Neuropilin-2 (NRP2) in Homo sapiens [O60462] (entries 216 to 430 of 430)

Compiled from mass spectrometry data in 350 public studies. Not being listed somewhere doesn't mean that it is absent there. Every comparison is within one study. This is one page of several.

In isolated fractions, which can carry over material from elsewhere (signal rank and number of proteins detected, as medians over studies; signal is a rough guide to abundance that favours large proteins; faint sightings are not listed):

- A549 cells, late endosomes (Homo sapiens with Influenza A virus) [rank 620 of 7200 (1 study)]
- HEK293T cells, culture medium [rank 300 of 1600 (1 study)]
- nasal epithelial cells, mucus [rank 470 of 4000 (1 study)]
- mesenchymal stem cells, culture medium [rank 240 of 950 (1 study)]
- glioma cells, extracellular vesicles [rank 260 of 980 (1 study)]
- blood plasma, depleted of abundant proteins [rank 370 of 2000 (2 studies, 210 to 520)]
- iPSC-derived astrocytes, extracellular vesicles (Homo sapiens with JC polyomavirus) [rank 510 of 3600 (1 study)]
- SUP-B15 cells, cell surface [rank 460 of 2300 (1 study)]
- N/TERT keratinocytes, cell surface [rank 500 of 2800 (1 study)]
- iPSC-derived cardiomyocytes, culture medium [rank 380 of 1500 (1 study)]
- HS-5 cells, culture medium [rank 440 of 1900 (1 study)]
- iPSC-derived astrocytes, culture medium [rank 570 of 3100 (1 study)]
- brain microvascular endothelial cells, extracellular vesicles [rank 500 of 2200 (2 studies, 280 to 710)]
- SW480 cells, culture medium [rank 770 of 5100 (1 study)]
- mesenchymal stromal cells, extracellular vesicles [rank 510 of 2200 (1 study)]
- NGP cells, plasma membrane [rank 820 of 5500 (1 study)]
- LS1034 cells, culture medium [rank 910 of 5700 (1 study)]
- cancer-associated fibroblasts, culture medium [rank 800 of 4100 (1 study)]
- BxPC-3 cells, culture medium [rank 630 of 2600 (1 study)]
- glioblastoma cells, mitochondria-associated membranes [rank 1100 of 7500 (1 study)]
- plasma cells, cell surface [rank 780 of 3500 (1 study)]
- HNSCC cell lines, culture medium [rank 780 of 3000 (1 study)]
- HEK293T cells, extracellular vesicles [rank 850 of 3400 (2 studies, 730 to 970)]
- colorectal cancer cell lines, culture medium [rank 940 of 4100 (1 study)]
- lung cancer cell lines, culture medium [rank 1000 of 4100 (1 study)]
- kidney organoids, extracellular matrix [rank 980 of 3500 (1 study)]
- metastatic melanoma tissue, extracellular vesicles [rank 1300 of 6000 (1 study)]
- pancreatic cancer cell lines, culture medium [rank 1100 of 4100 (1 study)]
- colorectal cancer organoids, culture medium [rank 1100 of 3700 (1 study)]
- neuroblastoma xenograft, plasma membrane [rank 1300 of 4300 (1 study)]

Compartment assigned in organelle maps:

- plasma membrane [HEK293 cells, SGBS preadipocytes]
- endoplasmic reticulum [A549 cells]

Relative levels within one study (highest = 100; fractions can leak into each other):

- central nervous system cancer cell lines 100, skin cancer cell lines 85, thyroid cancer cells 57, pleura cancer cell lines 46, down to autonomic ganglia cancer cell lines 10
- HCC1569 cells 100, BT-549 cells 34, HCC1937 cells 31, HCC70 cells 18, down to LCC2 cells 10
- HCC1143 cells 100, MDA-MB-157 cells 62, SUM149PT cells 44, CAL-51 cells 30, down to T47D cells 16
- HCC1599 cells 100, HCC2157 cells 41, HCC1937 cells 23, MDA-MB-468 cells 19, down to SUM185PE cells 15
- embryoid bodies 100, foreskin fibroblasts 76, induced pluripotent stem cells 50
- A-498 cells 100, Caki-2 cells 11, ACHN cells 10
- SUP-B15 cells cell surface 100, RS4;11 cells cell surface 45, KOPN-8 cells cell surface 3, REH cells cell surface 3, down to EBV B lymphoblastoid cells cell surface 1
- SK-MEL-3 cells 100, SH-4 cells 15, G-361 cells 10, SK-MEL-1 cells 8, down to RPMI-7951 cells 4
- Kasumi-2 cells 100, 697 cells 100, TMD5 cells 84, RCH-ACV cells 63, down to MOLT-17 cells 7
- COR-L24 cells 100, SU.86.86 cells 5, KYSE-270 cells 5, TT cells 2
- fractions of trophectoderm stem cells: extracellular vesicles 100, nanovesicles 60, whole 22
- SK-MEL-2 cells 100, SK-MEL-147 cells 36, LPS141 cells 23, BLM cells 17
- HPAC cells 100, SW1990 cells 61, MIA PaCa-2 cells 12, AsPC-1 cells 6
- NCI-H1975 cells culture medium 100, NCI-H1437 cells culture medium 25, NCI-H23 cells culture medium 14
- GIN31 cells 100, astrocytes 68, GIN8 cells 34, GIN28 cells 31
- GIN31 cells membranes 100, astrocytes membranes 45, GIN8 cells membranes 40, GIN28 cells membranes 26
- fractions of HEK293T cells: REEP5-positive ER membrane vesicles 100, microsomes 31, whole 16

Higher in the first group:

- A922500 (DGAT1 inhibitor, 72 h) vs untreated, in human A375 melanoma cells: 1.6× (n=3)
- BRAF-inhibitor-resistant A375R vs parental A375, both DMSO-treated, in BRAF-inhibitor-resistant human A375R melanoma cells selected with PLX4032 vs human A375 melanoma cells: 1.7× (n=4)
- NS1 G184R vs NS1 G184 virus (F103/M106 background), in human A549 cells: 1.8× (n=6)
- NS1 G184R vs NS1 G184 virus (dsRNA-binding mutant, F103/M106 background), in human A549 cells: 2.5× (n=6)
- 3D culture vs 2D adherent culture, control shGFP cells, in human A673 Ewing sarcoma cells: 1.3× (n=3)
- perihilar cholangiocarcinoma vs intrahepatic cholangiocarcinoma on normal liver, in fresh-frozen tumour tissue from patients with liver or bile duct cancers: 9× (n=5)
- adipogenic differentiation (14 days) vs undifferentiated, in human bone marrow-derived mesenchymal stromal cells expanded in culture: 6× (n=5)
- hESC-macrophage engraftment vs no macrophages, day 3, in engineered cardiac microtissues from human embryonic stem cell-derived cardiomyocytes and fibroblasts: 2× (n=7)
- hESC-macrophage engraftment vs no macrophages, day 14, in engineered cardiac microtissues from human embryonic stem cell-derived cardiomyocytes and fibroblasts: 2.1× (n=9)
- 1% O2 vs 20% O2 for 7 days, in primary human coronary artery endothelial cells cultured for 7 days: 6.2× (n=5)
- cortical organoids (IDMA medium) vs undifferentiated iPSCs, in 10-week cortical organoids differentiated from human induced pluripotent stem cells vs human induced pluripotent stem cells (UCLiOO017-A-1 line): 66× (n=3)
- cortical organoids (BrainPhys medium) vs undifferentiated iPSCs, in 10-week cortical organoids differentiated from human induced pluripotent stem cells vs human induced pluripotent stem cells (UCLiOO017-A-1 line): 42× (n=3)
- conversion into adipocyte-like cells vs non-converted fibroblasts, in normal human dermal fibroblasts cultured in vitro: 19× (n=6)
- embryoid bodies vs iPSCs, in embryoid bodies differentiated from human hi12 iPSCs vs human hi12 induced pluripotent stem cells: 2× (n=3)
- embryoid body differentiation vs undifferentiated stem cells, in embryoid bodies differentiated from human HS980 embryonic stem cells vs human HS980 embryonic stem cells: 1.3× (n=3)
- Sendai virus infection vs uninfected, in subcellular fractions of human fibroblast cells: 1.6× (n=3)
- Sendai virus (8 h) vs uninfected, in human fibroblast cells: 1.8× (n=2)
- YRDC knockdown vs control knockdown, both in high threonine medium, in human GSC456 glioblastoma stem cells: 1.5× (n=4)
- ferric ammonium citrate vs vehicle, in human HEK-293 cells: 2.3× (n=3)
- MG132 (from 2 h after infection) vs no MG132, in vaccinia virus infection at 12 h, in human HFFF-TERT fibroblasts: 1.8× (n=3)
- CD44 siRNA knockdown vs control, in human Hs578T breast cancer cells: 1.4× (n=3)
- PSTK knockout vs wild type, in human HT-1080 cells: 2.8× (n=5)
- PSTK knockout vs wild type, both treated with BSO, in human HT-1080 cells: 2.2× (n=5)
- 1 mM FAC vs untreated, in human Huh7 hepatoma cells: 1.9× (n=4)
- 10 mM FAC vs untreated, in human Huh7 hepatoma cells: 3.3× (n=4)
- 1 mM FAC with copper vs untreated, in human Huh7 hepatoma cells: 2.1× (n=4)
- 10 mM FAC with copper vs untreated, in human Huh7 hepatoma cells: 3× (n=4)
- DMAG-17 (3 days) vs untreated, in proliferative early-passage human IMR90 lung fibroblasts: 2.3× (n=3)
- Ngn2-induced neurons (18 days) vs hiPSCs, in human hiPSC-derived Ngn2-induced neurons vs human hiPSCs: 2.3× (n=2)
- day 8 vs day 0 of neuronal differentiation, in H9 human embryonic stem cells differentiating into induced neurons by NGN2 induction: 2.1× (n=2)
- day 10 vs day 0 of neuronal differentiation, in H9 human embryonic stem cells differentiating into induced neurons by NGN2 induction: 3× (n=2)
- day 12 vs day 0 of neuronal differentiation, in H9 human embryonic stem cells differentiating into induced neurons by NGN2 induction: 3.8× (n=2)
- day 14 of neuronal induction vs undifferentiated iPSCs, in human iPSC-derived cells carrying doxycycline-inducible NGN2, cultured feeder-free: 1.6× (n=3)
- TNFα and IL-1β stimulation (14 days) vs unstimulated, in small extracellular vesicles from the supernatant of human iPSC-derived astrocytes: 2.8× (n=5)
- pro-fibrotic conditions (no bFGF, higher seeding density) vs control (bFGF), in decellularized extracellular matrix deposited by iPSC-derived cardiac fibroblasts: 2.8× (n=3)
- IFNγ plus LPS (48 h) vs untreated, in macrophages differentiated from human induced pluripotent stem cells: 5× (n=3)
- IFNγ plus LPS vs IL-4 (48 h), in macrophages differentiated from human induced pluripotent stem cells: 7× (n=3)
- day 3 of neuronal differentiation vs undifferentiated iPSCs, in human KOLF2.1J iPSCs differentiated into neurons in culture: 1.8× (n=5)
- day 7 of neuronal differentiation vs undifferentiated iPSCs, in human KOLF2.1J iPSCs differentiated into neurons in culture: 2.1× (n=5)
- day 5 vs day 3 of doxycycline-induced NGN3 differentiation, in human NGN3-inducible iPSC-derived neurons (NGN3m line) differentiated in culture: 14× (n=3)
- day 4 of differentiation vs day 0 iPSCs, in human Ff-I01 iPSCs differentiated into hepatocyte-like cells in 2D culture: 1.5× (n=2)
- RNF19B activation vs non-targeting control, both after CTL019 CAR-T cells, in human JeKo-1 mantle cell lymphoma cells with CRISPR activation: 3.1× (n=3)
- pitavastatin (24 h) vs DMSO, in BRAF-inhibitor resistant cells, in human K029A melanoma cells: 1.8× (n=3)
- chronic BRAF-inhibitor resistant vs parental, both DMSO-treated, in human K029A melanoma cells: 1.4× (n=3)
- pitavastatin (24 h) vs DMSO, in LacZ-expressing cells, in chronically BRAF-inhibitor adapted human K029A melanoma cells: 1.4× (n=3)
- TGF-β1 (24 h) vs untreated, in culture medium of human kidney PDGFRβ+ mesenchymal cells: 1.6× (n=3)
- TGF-β1 (48 h) vs untreated, in culture medium of human kidney PDGFRβ+ mesenchymal cells: 1.9× (n=3)
- TGF-β1 (72 h) vs untreated, in culture medium of human kidney PDGFRβ+ mesenchymal cells: 1.8× (n=3)
- TGF-β1 (96 h) vs untreated, in culture medium of human kidney PDGFRβ+ mesenchymal cells: 1.5× (n=3)
- differentiation day 1 (24 h) vs proliferating myoblasts (day -1), in immortalized human KM155C25 skeletal muscle satellite cells: 1.3× (n=3)
- CL1-5 cell line vs CL1-0 cell line, in membrane proteins from human lung adenocarcinoma cell lines: quantified only in CL1-5 (n=3)
- TGFb vs serum-free medium alone, in human LX2 hepatic stellate cells: 3.1× (n=3)
- TGF-β1 vs untreated, in human LX-2 hepatic stellate cell line lysates: 2.2× (n=6)
- TGF-β1 vs untreated, in conditioned medium of human LX-2 hepatic stellate cell line: 1.8× (n=4)
- co-culture with neural progenitor cells vs spheroids alone, in human MCF-7 breast cancer cells FACS-sorted from 3D spheroids: 1.6× (n=4)
- cisplatin-resistant vs cisplatin-sensitive, in human MDA-MB-231 triple-negative breast cancer cells: 2× (n=3)
- cisplatin-resistant vs cisplatin-sensitive, in human MDA-MB-231 triple-negative breast cancer cells: 1.6× (n=3)
- day 2 vs day 0 of adipogenic induction, no inhibitor, in human mesenchymal stem cells during induced adipogenic differentiation: 2× (n=3)
- EZH2 inhibitor vs DMSO, in human OCI-Ly18 diffuse large B cell lymphoma cells: 1.6× (n=4)
- DOT1L inhibitor plus EZH2 inhibitor vs DMSO, in human OCI-Ly18 diffuse large B cell lymphoma cells: 2.3× (n=4)
- RMC-7977 (168 h) vs DMSO, in human PANC-1 pancreatic cancer cells: 1.9× (n=3)
- IL-1β priming vs unprimed, in conditioned medium of placenta-derived mesenchymal stromal cells from human donors: 2.4× (n=3)
- JNJ-64619178 plus indisulam (96 h) vs DMSO, in human PSN1 pancreatic cancer cells: 1.7× (n=8)
- day 8 vs day 0 of neuronal induction, 2D culture, in human ReNcell neural stem cells differentiated into neurons: 2.2× (n=2)
- day 18 vs day 0 of neuronal induction, 2D culture, in human ReNcell neural stem cells differentiated into neurons: 2× (n=2)
- day 8 vs day 0 of neuronal induction, 3D culture, in human ReNcell neural stem cells differentiated into neurons: 1.7× (n=2)
- day 18 vs day 0 of neuronal induction, 3D culture, in human ReNcell neural stem cells differentiated into neurons: 1.9× (n=2)
- 12 h after enzymatic dissociation vs undissociated monolayer, in human induced pluripotent stem cell-derived retinal pigment epithelium monolayers: 1.4× (n=3)
- 48 h after enzymatic dissociation vs undissociated monolayer, in human induced pluripotent stem cell-derived retinal pigment epithelium monolayers: 1.5× (n=3)
- CDS2 knockout vs control sgRNA, in human SK-MEL-2 melanoma cells: 1.6× (n=4)
- LPS (100 ng/ml, 8 h) vs unstimulated, in PMA-differentiated human THP-1 cells expressing dCas9-KRAB (CRISPRi): 2.6× (n=6)
- chloroquine vs untreated, in small extracellular vesicles from human triple-negative breast cancer cells: 1.5× (n=3)
- chloroquine vs untreated, both in MAP1LC3B knockout, in small extracellular vesicles from human triple-negative breast cancer cells: 1.7× (n=2)
- laminar shear stress vs static, in human umbilical vein endothelial cells (HUVEC) cultured under flow or static conditions: 2.8× (n=4)

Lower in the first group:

- PR8 wild-type influenza A virus infection vs mock, in human A549 cells: 2.1× (n=6)
- PR8 virus with NS1 F103/M106 infection vs mock, in human A549 cells: 3.2× (n=6)
- RTCB knockout vs non-targeting control, both pre-treated with interferon alpha, in human A549 lung adenocarcinoma cells pre-treated with interferon alpha: 1.9× (n=4)
- osteogenic induction for 14 days vs growth medium (day 0), mock control cells, in human ASC/TERT1 adipose-derived mesenchymal stem cells carrying an empty vector: 1.6× (n=3)
- subarachnoid hemorrhage vs control, in cerebrospinal fluid from human patients: 1.4× (n=4)
- rosiglitazone vs solvent control, in adipocytes differentiated in culture from stromal vascular fraction cells of human subcutaneous adipose tissue: 1.7× (n=7)
- 3D bioreactor vs 2D plate culture, exomeres, in conditioned medium of human DiFi colorectal cancer cells: 7.4× (n=3)
- 3D bioreactor vs 2D plate culture, supermeres, in conditioned medium of human DiFi colorectal cancer cells: 7.4× (n=3)
- 5 µM FRB44 vs untreated, in patient-derived GNS166 glioma stem cells cultured as adherent neural stem cell cultures: 1.6× (n=4)
- 5 µM FRB56 vs untreated, in patient-derived GNS166 glioma stem cells cultured as adherent neural stem cell cultures: 2.3× (n=4)
- gefitinib-resistant HCC827/GR vs parental HCC827, in human HCC827 lung adenocarcinoma cells: quantified only in HCC827 parental (n=3)
- COX6B1 knockout vs wild type, in human HEK293 cells: 2.1× (n=3)
- chronic heat stress 39 °C for 1 day vs 37 °C, Hsp90α knockout, in human HEK293T cells: 1.6× (n=3)
- chronic heat stress 39 °C for 4 days vs 37 °C, Hsp90α knockout, in human HEK293T cells: 2.2× (n=3)
- HNF4A DNA-binding domain deletion vs wild type, at day 16, in immature hepatocytes (day 16 of differentiation) derived from human embryonic stem cells: quantified only in Day 16 WT (n=4)
- vaccinia virus infection (18 h) vs mock, in human HFFF-TERT fibroblasts, cell-surface glycoprotein enrichment: 1.4× (n=2)
- NCGC-6782 (1 µM, 24 h) vs DMSO, in human HT-1080 cells: 2.4× (n=4)
- Inflachromene (5 days) vs untreated, in proliferative early-passage human IMR90 lung fibroblasts: 2.8× (n=3)
- replicative senescence vs proliferative, both treated with 8 uM Bortezomib for 4 h, in human IMR90 lung fibroblasts: 1.6× (n=4)
- 8 uM Bortezomib (4 h) vs untreated, senescent cells, in human IMR90 lung fibroblasts: 1.9× (n=4)
- day 1 vs day 0 of neuronal differentiation, in H9 human embryonic stem cells differentiating into induced neurons by NGN2 induction: 2.3× (n=2)
- day 2 vs day 0 of neuronal differentiation, in H9 human embryonic stem cells differentiating into induced neurons by NGN2 induction: 2.5× (n=2)
- JC polyomavirus infection (day 21) vs mock infection, in small extracellular vesicles from the supernatant of human iPSC-derived astrocytes: 2.2× (n=4)
- JC polyomavirus infection (day 28) vs mock infection, in small extracellular vesicles from the supernatant of human iPSC-derived astrocytes: 2.1× (n=4)
- day 60 vs day 5 of maturation, cTnC D65A mutant, in human iPSC-derived cardiomyocytes: 3.1× (n=3)
- day 17 of differentiation vs day 0, in human induced pluripotent stem cells differentiated into keratinocytes in culture: 2.2× (n=5)
- passage 0 vs day 17 of differentiation, in human induced pluripotent stem cells differentiated into keratinocytes in culture: quantified only in Day 17 (n=5)
- HSV-1 (MOI 0.1, 5 days) vs mock infection, in human iPSC-derived (KOLF2.1J) neurons differentiated for 21 days: 1.7× (n=3)
- HSV-1 (MOI 1, 5 days) vs mock infection, in human iPSC-derived (KOLF2.1J) neurons differentiated for 21 days: 1.5× (n=3)
- day 11 of differentiation vs day 0 iPSCs, in human Ff-I01 iPSCs differentiated into hepatocyte-like cells in 2D culture: 2.6× (n=3)
- day 17 of differentiation vs day 0 iPSCs, in human Ff-I01 iPSCs differentiated into hepatocyte-like cells in 2D culture: 4.1× (n=2)
- day 21 of differentiation vs day 0 iPSCs, in human Ff-I01 iPSCs differentiated into hepatocyte-like cells in 2D culture: 4.3× (n=3)
- erdafitinib-resistant vs parental, in human JMSU1 bladder cancer cells: 1.6× (n=3)
- pitavastatin plus GGPP vs pitavastatin alone, in BRAF-inhibitor resistant cells, in human K029A melanoma cells: 2.3× (n=3)
- differentiation day 2 (48 h) vs proliferating myoblasts (day -1), in immortalized human KM155C25 skeletal muscle satellite cells: 1.4× (n=3)
- differentiation day 3 (72 h) vs proliferating myoblasts (day -1), in immortalized human KM155C25 skeletal muscle satellite cells: 2.1× (n=3)
- differentiation day 4 (96 h) vs proliferating myoblasts (day -1), in immortalized human KM155C25 skeletal muscle satellite cells: 1.9× (n=3)
- A-83-01 vs no inhibitor, both with TGFb, in human LX2 hepatic stellate cells: 2.6× (n=3)
- 25% cell-free amniotic fluid vs none, both with TGFb, in human LX2 hepatic stellate cells: 2.2× (n=3)
- IFNγ (250 U/ml, 48 h) vs untreated, in human MD55A3 melanoma cells: quantified only in Untreated (n=2)
- palbociclib (7 days) vs DMSO, in serum-free culture medium of human MDA-MB-231 breast cancer cells: 2.2× (n=3)
- M2a (M-CSF, then IL-4 and IL-13) vs M1 (GM-CSF, then LPS and IFN-γ), in primary human monocyte-derived macrophages differentiated in vitro from blood CD14+ monocytes: 5.6× (n=4)
- M2c (M-CSF, then IL-10) vs M1 (GM-CSF, then LPS and IFN-γ), in primary human monocyte-derived macrophages differentiated in vitro from blood CD14+ monocytes: 3.2× (n=4)
- IFN-γ (24 h) vs no IFN-γ, both with negative control siRNA, in human NCI-H1944 lung adenocarcinoma cells: 1.4× (n=3)
- IFN-γ (48 h) vs no IFN-γ, both with negative control siRNA, in human NCI-H1944 lung adenocarcinoma cells: 1.5× (n=3)
- IFN-γ (24 h) vs no IFN-γ, both with PTP4A1 siRNA, in human NCI-H1944 lung adenocarcinoma cells: 1.4× (n=3)
- day 120 vs day 40 in hSYN1::dTomato+ neurons, in hSYN1::dTomato-positive cells FACS-sorted from telencephalic organoids grown from human H9 dual reporter stem cells: 2.2× (n=3)
- crenolanib vs PDGFB, in conditioned medium of human pancreatic stellate cells: 1.6× (n=3)
- 5 uM brequinar (7 days) vs DMSO, in human PaTu-8902 pancreatic cancer cells: 2.2× (n=3)
- miR-143 mimic vs scrambled control miRNA, in primary human retinal endothelial cells: 1.9× (n=4)
- 10 µM TBBPS vs DMSO (4 days), in in vitro differentiated human SGBS adipocytes: 1.6× (n=4)
- rosiglitazone vs DMSO (8 days), in in vitro differentiated human SGBS adipocytes: 1.8× (n=3)
- 10 µM TBBPS vs DMSO (8 days), in in vitro differentiated human SGBS adipocytes: 1.7× (n=4)
- 10 µM TCBPA vs DMSO (8 days), in in vitro differentiated human SGBS adipocytes: 1.6× (n=4)
- 10 µM TCBPS vs DMSO (8 days), in in vitro differentiated human SGBS adipocytes: 1.9× (n=4)
- VZV infection (48 h) vs uninfected, in human SK-N-BE2 neuroblastoma cells: 1.9× (n=12)
- 500 nM decitabine vs untreated, in human SKOV3-IP1 ovarian cancer cells: 2.2× (n=3)
- MZ1-resistant vs parental, in human SUM159 breast cancer cells: 13× (n=4)
- TNF plus cycloheximide (24 h) vs before treatment, in culture supernatant of human THP-1 cells: 3.6× (n=4)
- 2-bromopalmitate vs DMSO vehicle, in PMA-differentiated human THP-1 macrophages stimulated with LPS and IFNγ for 3 h: 1.9× (n=3)
- TBXT-inhibiting DARPin D4 vs control DARPin E3_5, both with non-targeting sgRNA, in human UM-Chor1 chordoma cells expressing Cas9: 3.6× (n=3)
- TBXT-inhibiting DARPin D4 vs control DARPin E3_5, both with IGFBP3 knockout, in human UM-Chor1 chordoma cells expressing Cas9: 3.9× (n=3)

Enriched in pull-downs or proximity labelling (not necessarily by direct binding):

- AHA-labeled newly synthesized protein enrichment vs methionine-only negative control, both untreated, in newly synthesized proteins enriched by click chemistry from culture medium of human A375 melanoma cells: quantified only in AHA control (n=4)
- HA-calnexin pull-down vs HA tag alone, mock-infected, in anti-HA pull-downs from human A549 cells constitutively expressing HA-tagged proteins: quantified only in CNX mock (n=4)
- HA-SARS-CoV-2 ORF3 pull-down vs control pull-down, in anti-HA pull-downs from human A549 cells expressing HA-tagged viral proteins: 16× (n=4)
- CD9-TurboID vs cytosolic TurboID, 30 min biotin, in streptavidin pull-downs of biotinylated proteins from CD9-knockout human A549 lung epithelial cells: quantified only in CD9 uninfected 30 min (n=3)
- CD9-TurboID vs cytosolic TurboID, 60 min biotin, in streptavidin pull-downs of biotinylated proteins from CD9-knockout human A549 lung epithelial cells: quantified only in CD9 uninfected 60 min (n=3)
- CD9-TurboID vs cytosolic TurboID, 240 min biotin, in streptavidin pull-downs of biotinylated proteins from CD9-knockout human A549 lung epithelial cells: quantified only in CD9 uninfected 240 min (n=3)
- anti-PD-L1 proximity biotinylation pull-down vs IgG1 isotype control, in streptavidin pull-downs of surface proximity-biotinylated proteins from human BLM melanoma cells: 3× (n=3)
- StcE E447D pull-down vs unenriched lysate, in StcE E447D mucin pull-downs from human Capan-2 pancreatic cancer cell lysate vs human Capan-2 pancreatic cancer cell lysate: 56× (n=3)
- E273T envelope pull-down vs control pull-down, in anti-FLAG pull-downs from human HaCaT keratinocytes expressing FLAG-tagged dengue virus envelope protein: quantified only in HaCaT E273T (n=3)
- biotinylated glycoproteins vs non-biotinylated background, parental cells, in cell surface of human 293T cells: 110× (n=4)
- biotinylated glycoproteins vs non-biotinylated background, TECPR2 mutant cells, in cell surface of human 293T cells: 160× (n=4)
- TLR7 probe vs IgG control, in streptavidin pull-downs of cell-surface proximity-labelled human MEL562 melanoma cells: 15× (n=3)
- biotin-labelled surface pull-down vs no-biotin control, in surface-biotinylated proteins from human NCH82 glioblastoma cells: quantified only in NCH82 biotin (n=3)
- endocytosed biotinylated capture vs control capture, hypoxia, in streptavidin pull-downs from patient-derived glioblastoma culture U3047MG: 4.1× (n=3)
- surface-biotinylated capture vs control capture, hypoxia, in streptavidin pull-downs from patient-derived glioblastoma culture U3017MG: quantified only in Surface hypoxia (n=3)
- endocytosed biotinylated capture vs control capture, hypoxia, in streptavidin pull-downs from patient-derived glioblastoma culture U3017MG: quantified only in Endocytosed hypoxia (n=3)
- biotin-labelled surface pull-down vs no-biotin control, in surface-biotinylated proteins from human U-87 MG glioblastoma cells: quantified only in U87 biotin (n=3)
- surface-biotinylated capture vs control capture, normoxia, in streptavidin pull-downs from human U87MG glioma cells: 22× (n=3)
- surface-biotinylated capture vs control capture, hypoxia, in streptavidin pull-downs from human U87MG glioma cells: 6.7× (n=3)
- endocytosed biotinylated capture vs control capture, normoxia, in streptavidin pull-downs from human U87MG glioma cells: 15× (n=3)
- endocytosed biotinylated capture vs control capture, hypoxia, in streptavidin pull-downs from human U87MG glioma cells: 5.7× (n=3)

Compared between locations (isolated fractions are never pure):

- late vs early endosomes, infected without amphotericin B, in Homo sapiens A549 cells: 1.7× lower (n=3)
- cultured fibroblasts vs cultured keratinocytes, in Homo sapiens: 2.6× higher (n=5)
- exomeres vs extracellular vesicle pellet, 2D culture, in conditioned medium of human DiFi colorectal cancer cells: 8.8× higher (n=3)
- supermeres vs extracellular vesicle pellet, 2D culture, in conditioned medium of human DiFi colorectal cancer cells: 15× higher (n=3)
- fibroblasts vs iPSCs, in Homo sapiens: 1.5× higher (n=3)
- immortalized HCMEC/D3 cells vs primary HBMVEC, in Homo sapiens: 18× lower (n=3)
- HUVECs vs iPSCs, in Homo sapiens: 2.4× higher (n=3)
- RS4;11 B-ALL cells vs EBV B lymphoblastoid cells, in Homo sapiens cell surface: 50× higher (n=3)
- extracellular vesicles vs whole cell lysate, in Homo sapiens trophectoderm stem cells: 4.2× higher (n=6)